== Uncharacterized protein (LAMP1), Cavia porcellus ==

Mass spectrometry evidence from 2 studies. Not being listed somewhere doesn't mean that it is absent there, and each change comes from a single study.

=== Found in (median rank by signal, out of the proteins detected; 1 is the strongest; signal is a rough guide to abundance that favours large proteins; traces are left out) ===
- choroid: #1400 of 6700 (1 study)
- cochlea: #640 of 1300 (1 study)
- sclera: #1500 of 6100 (1 study)
- retina: #2400 of 6600 (1 study)